yihM – Uncharacterized protein YihM in Escherichia coli [P32134]

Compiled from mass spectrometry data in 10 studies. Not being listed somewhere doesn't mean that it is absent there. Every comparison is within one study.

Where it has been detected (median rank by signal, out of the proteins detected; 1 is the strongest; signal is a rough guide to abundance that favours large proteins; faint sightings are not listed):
• cultured cells — #1400 of 2500 (6 studies, 750 to 1700)
• cultured cells (Escherichia coli with Escherichia virus T7) — #1600 of 2700 (1 study)

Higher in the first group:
• Escherichia coli K-12 MG1655 cultures | 5x rnpA49 amplification vs rnpA49 parent, both at 30 C | 1.6-fold (n=2)
• Escherichia coli K-12 MG1655 cultures | 5x rnpA49 amplification vs rnpA49 parent, both at 40 C | 2-fold (n=2)

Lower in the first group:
• Escherichia coli K-12 MG1655 cells grown in MOPS glucose minimal medium | aerobic vs anaerobic growth, wild type | 2.4-fold (n=3)
• Escherichia coli K-12 MG1655 cells grown in Gutnick minimal medium and nitrogen-starved for 24 h | sdsR deletion vs wild type | 1.3-fold (n=3)